# Homo sapiens GPD1, Glycerol-3-phosphate dehydrogenase [NAD(+)], cytoplasmic (entries 1 to 155 of 311)

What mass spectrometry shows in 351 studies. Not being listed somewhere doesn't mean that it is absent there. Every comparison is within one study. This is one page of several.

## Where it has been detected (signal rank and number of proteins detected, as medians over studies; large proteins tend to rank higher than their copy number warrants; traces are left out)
  brown adipocytes | rank 15 of 3100 (1 study)
  adipocytes | rank 30 of 3700 (2 studies, 27 to 34)
  subcutaneous adipose tissue | rank 31 of 3100 (4 studies, 9 to 86)
  iPSC-derived dopaminergic neurons | rank 59 of 8800 (1 study)
  visceral adipose tissue | rank 31 of 2300 (3 studies, 12 to 39)
  cultured adipocytes | rank 62 of 6000 (1 study)
  synovial membrane | rank 69 of 7000 (1 study)
  kidney tubulointerstitium | rank 98 of 6800 (1 study)
  soleus muscle | rank 110 of 4700 (2 studies, 99 to 130)
  skull bone marrow | rank 110 of 4300 (1 study)
  lymph node perfusate | rank 73 of 1500 (1 study)
  jejunal enterocytes | rank 170 of 6200 (1 study)
  kidney cortex | rank 150 of 4600 (2 studies, 81 to 220)
  kidney | rank 120 of 2700 (10 studies, middle half 84 to 190)
  medulla oblongata | rank 130 of 2900 (1 study)
  skeletal muscle fibers | rank 120 of 2200 (7 studies, 77 to 410)
  type 2 skeletal muscle fibers | rank 120 of 1900 (1 study)
  pancreatic duct-like organoids | rank 180 of 4200 (1 study)
  brainstem | rank 170 of 4000 (1 study)
  skeletal muscle | rank 130 of 2100 (17 studies, middle half 120 to 160)
  primary hepatocytes | rank 210 of 4900 (3 studies, 120 to 260)
  jejunal mucosa | rank 240 of 6400 (1 study)
  liver | rank 220 of 4700 (20 studies, middle half 160 to 260)
  HepaRG cells | rank 150 of 2200 (3 studies, 74 to 730)
  hepatocytes | rank 200 of 3500 (7 studies, 150 to 420)
  breast | rank 170 of 2300 (6 studies, 39 to 590)
  mammary gland | rank 110 of 950 (1 study)
  muscle-tendon tissue | rank 200 of 3000 (1 study)
  oocytes | rank 180 of 1900 (1 study)
  pelvis bone marrow | rank 310 of 5500 (1 study)
  microglia | rank 360 of 7200 (1 study)
  SGBS preadipocytes | rank 220 of 2600 (1 study)
  ileum | rank 270 of 3500 (1 study)
  peritoneum | rank 84 of 320 (1 study)
  liver spheroids | rank 290 of 3700 (2 studies, 260 to 310)
  glomeruli | rank 300 of 4000 (2 studies, 250 to 350)
  C3A cells | rank 280 of 3400 (1 study)
  type 1 skeletal muscle fibers | rank 210 of 1900 (1 study)
  melanoma | rank 380 of 6100 (2 studies, 210 to 560)
  hepatocyte spheroids | rank 280 of 3200 (3 studies, 260 to 430)
  2-cell embryo | rank 390 of 6100 (1 study)
  kidney tubules | rank 360 of 5000 (1 study)
  tubulointerstitium | rank 190 of 1300 (1 study)
  germinal vesicle oocytes | rank 420 of 6000 (1 study)
  left atrium | rank 400 of 5300 (1 study)
  skull | rank 380 of 4200 (2 studies, 260 to 500)
  thoracic aorta | rank 480 of 6800 (1 study)
  terminal ileum | rank 230 of 1500 (1 study)
  NUGC cells | rank 310 of 2200 (1 study)
  pelvis | rank 490 of 5400 (1 study)
  pancreatic islets | rank 490 of 5200 (2 studies, 470 to 510)
  ileal surface epithelium | rank 220 of 1100 (1 study)
  kidney perfusate | rank 120 of 310 (1 study)
  vertebra | rank 580 of 5700 (1 study)
  intestine | rank 400 of 2200 (1 study)
  peripheral nerve | rank 180 of 450 (1 study)
  mature monocyte-derived dendritic cells | rank 590 of 3800 (1 study)
  white matter | rank 490 of 2600 (5 studies, 290 to 910)
  right atrium | rank 710 of 5200 (2 studies, 630 to 780)
  skin | rank 600 of 3700 (7 studies, 170 to 2600)
  dermal interstitial fluid | rank 300 of 900 (1 study)
  hippocampus | rank 650 of 4100 (3 studies, 520 to 940)
  thrombus | rank 490 of 2300 (1 study)
  substantia nigra | rank 720 of 4800 (3 studies, 650 to 1200)
  dentate gyrus | rank 740 of 4900 (1 study)
  monocyte-derived mature dendritic cells | rank 660 of 3900 (1 study)
  glomerulus | rank 470 of 1800 (5 studies, 240 to 770)
  mature monocyte-derived dendritic cells (Homo sapiens with human herpesvirus 1) | rank 720 of 3800 (1 study)
  blastocyst | rank 910 of 5800 (1 study)
  infrarenal aorta | rank 580 of 2300 (1 study)
  lens | rank 370 of 880 (2 studies, 220 to 510)
  vertebra bone marrow | rank 920 of 5400 (1 study)
  duodenum | rank 480 of 1500 (1 study)
  surgical drain fluid | rank 520 of 1700 (1 study)
  mural thrombus | rank 540 of 1700 (1 study)
  pheochromocytoma cells | rank 780 of 3600 (1 study)
  midbrain organoids | rank 1000 of 6300 (1 study)
  stem cell-derived islets | rank 910 of 4700 (1 study)
  choroid plexus organoids | rank 1100 of 6300 (1 study)
  urine | rank 620 of 2000 (7 studies, 480 to 1300)
  heart left ventricle | rank 1200 of 6800 (2 studies, 850 to 1500)
  anus | rank 720 of 2600 (1 study)
  SW1463 cells | rank 1300 of 8600 (1 study)
  metastatic pancreatic ductal adenocarcinoma tumor | rank 1200 of 7000 (1 study)
  small intestine epithelium | rank 440 of 890 (1 study)
  sputum | rank 640 of 1800 (1 study)
  blood | rank 460 of 950 (1 study)
  colon submucosa/wall | rank 820 of 3000 (1 study)
  cerebral cortex | rank 1100 of 5500 (5 studies, 630 to 1600)
  sonicate fluid | rank 670 of 1900 (2 studies, 530 to 810)
  premotor cortex | rank 940 of 3700 (1 study)
  seminal vesicle | rank 670 of 1800 (1 study)
  right ventricle myocardium | rank 810 of 2600 (1 study)
  monocyte-derived mature dendritic cells (Homo sapiens with Human alphaherpesvirus 1) | rank 1000 of 3900 (1 study)
  bronchoalveolar lavage fluid | rank 720 of 1900 (4 studies, 460 to 930)
  bile | rank 750 of 2000 (2 studies, 640 to 870)
  left ventricle myocardium | rank 910 of 2700 (2 studies, 360 to 1500)
  intervertebral disc | rank 660 of 1400 (1 study)
  brain | rank 1200 of 4500 (4 studies, 370 to 2100)
  epithelium overlying fibroblastic foci | rank 890 of 2500 (1 study)
  myocardium | rank 1000 of 2800 (1 study)
  monocyte-derived mature dendritic cells (Homo sapiens with Human alphaherpesvirus 2) | rank 1200 of 3900 (1 study)
  lung | rank 1300 of 4600 (6 studies, 770 to 3000)
  amygdala | rank 800 of 1700 (1 study)
  dorsolateral prefrontal cortex | rank 1000 of 2800 (1 study)
  sural nerve | rank 590 of 920 (1 study)
  Caco-2 cells | rank 1400 of 5200 (3 studies, 770 to 4500)
  drain fluid | rank 760 of 1500 (1 study)
  kidney organoids | rank 1200 of 3800 (2 studies, 970 to 1500)
  glioblastoma | rank 1600 of 6400 (3 studies, 460 to 6300)
  temporal cortex | rank 1400 of 4800 (2 studies, 1400 to 1500)
  HepAD38 cells | rank 1400 of 4400 (1 study)
  left ventricle | rank 1600 of 5600 (4 studies, 880 to 3200)
  mature monocyte-derived dendritic cells (Homo sapiens with human herpesvirus 2) | rank 1400 of 3800 (1 study)
  olfactory bulb | rank 1200 of 3000 (2 studies, 1100 to 1300)
  glioblastoma tumor | rank 1200 of 3100 (1 study)
  sensorimotor cortex | rank 1300 of 3200 (1 study)
  frontal cortex | rank 1400 of 3700 (5 studies, 800 to 1500)
  pancreatic neuroendocrine neoplasm | rank 1900 of 7000 (1 study)
  cerebellar cortex | rank 870 of 1500 (1 study)
  RPMI-8226 cells | rank 1600 of 4900 (3 studies, 990 to 2500)
  high-grade glioma | rank 1600 of 4600 (1 study)
  lung alveoli | rank 950 of 1700 (1 study)
  breast tumor | rank 1300 of 2900 (3 studies, 470 to 1700)
  HepG2 cells | rank 1900 of 6200 (19 studies, middle half 1200 to 2400)
  induced hepatocytes | rank 1900 of 5900 (1 study)
  pancreatic β-like cell spheroids | rank 1200 of 2400 (1 study)
  Purkinje cells | rank 1500 of 3400 (1 study)
  outer annulus fibrosus | rank 980 of 1500 (1 study)
  left atrial appendage | rank 1200 of 2200 (1 study)
  cerebellum | rank 1500 of 3500 (4 studies, 1300 to 1800)
  liver metastasis | rank 2100 of 7000 (1 study)
  anterior lens capsule | rank 1900 of 5500 (1 study)
  prefrontal cortex | rank 1900 of 5100 (2 studies, 720 to 3100)
  colon | rank 1800 of 4400 (3 studies, 1700 to 2300)
  trigeminal ganglion | rank 1300 of 2300 (1 study)
  mitral valve | rank 1500 of 3000 (1 study)
  occipital cortex | rank 1700 of 3800 (1 study)
  motor cortex | rank 1600 of 3000 (1 study)
  iPSC-derived macrophages | rank 1700 of 3700 (3 studies, 990 to 3500)
  hepatic progenitor cells | rank 1600 of 3400 (1 study)
  VL-17A cells | rank 2200 of 6100 (1 study)
  teratoma | rank 1700 of 3400 (1 study)
  LS1034 cells | rank 2600 of 7900 (1 study)
  meninges | rank 1700 of 3100 (1 study)
  colon mucosa | rank 1800 of 3600 (2 studies)
  pancreatic tumor | rank 2900 of 8200 (2 studies, 2300 to 3400)
  middle temporal gyrus | rank 1800 of 3200 (1 study)
  femoral artery | rank 1900 of 3600 (1 study)
  hippocampal graft (Homo sapiens with Mus musculus) | rank 2900 of 7600 (1 study)
  medulloblastoma tumor | rank 3100 of 8300 (1 study)
  adrenal gland | rank 2700 of 6300 (3 studies, 1300 to 4000)
  heart | rank 2200 of 4300 (2 studies, 1600 to 2800)
  pancreatic ductal adenocarcinoma xenograft (Homo sapiens with Mus musculus) | rank 1800 of 2800 (1 study)
  esophagus | rank 2400 of 4600 (2 studies, 1100 to 3600)